5-Methoxytryptamine

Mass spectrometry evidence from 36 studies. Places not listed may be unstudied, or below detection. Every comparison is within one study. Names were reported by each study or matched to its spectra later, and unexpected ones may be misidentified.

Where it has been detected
- liver (Mus musculus) — 6 studies
- blood serum (Mus musculus) — 4 studies
- kidney (Mus musculus) — 3 studies
- heart (Mus musculus) — 3 studies
- blood serum (Homo sapiens) — 2 studies
- blood plasma (Homo sapiens) — 2 studies
- blood plasma (Mus musculus) — 2 studies
- bone marrow-derived macrophages (Mus musculus) — 2 studies
- blood serum (Bos indicus) — 1 study
- blood plasma (Bos taurus) — 1 study
- uterine fluid (Bos taurus) — 1 study
- duodenum (Canis lupus familiaris) — 1 study
- ileum (Canis lupus familiaris) — 1 study
- colon (Canis lupus familiaris) — 1 study
- rectum (Canis lupus familiaris) — 1 study
- PC-3 cells (Homo sapiens) — 1 study
- K562 cells (Homo sapiens) — 1 study
- feces (Homo sapiens) — 1 study
- HEK293 cells (Homo sapiens) — 1 study
- urine (Homo sapiens) — 1 study
- juvenile (Metacarcinus magister) — 1 study
- lung (Mus musculus) — 1 study
- blood serum (Mus musculus with Pseudomonas aeruginosa) — 1 study
- cecal contents (Mus musculus with Clostridium sporogenes) — 1 study
- feces (Mus musculus with Clostridium sporogenes) — 1 study
- urine (Mus musculus) — 1 study
- cecal contents (Mus musculus with Bacteroides thetaiotaomicron with Clostridium sporogenes with Escherichia coli) — 1 study
- cecal contents (Mus musculus with Bacteroides thetaiotaomicron with Clostridium sporogenes with Escherichia coli with Clostridioides difficile) — 1 study
- heart ventricle (Mus musculus) — 1 study
- skeletal muscle (Mus musculus) — 1 study
- subcutaneous adipose tissue (Mus musculus) — 1 study
- spleen (Mus musculus) — 1 study
- whole plant (Oryza sativa) — 1 study
- duodenum (Rattus norvegicus) — 1 study
- ileum (Rattus norvegicus) — 1 study
- esophageal epithelium (Rattus norvegicus) — 1 study

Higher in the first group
- 4 days after weaning vs at weaning, in calm male calves — serum of Brahman calves — 5.2× (n=5)
- cows with metritis vs matched cows without metritis, on the day of metritis diagnosis — uterine fluid of Holstein dairy cows — 2× (n=52)

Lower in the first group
- type 1 diabetes (hyperglycemic) vs non-diabetic — blood plasma of non-obese diabetic (NOD) mice — 2.7× (n=30)
- severe hyperglycemia (streptozotocin diabetes, standard insulin) vs non-diabetic control — kidney cortex of male Sprague Dawley rats — 1.7× (n=12)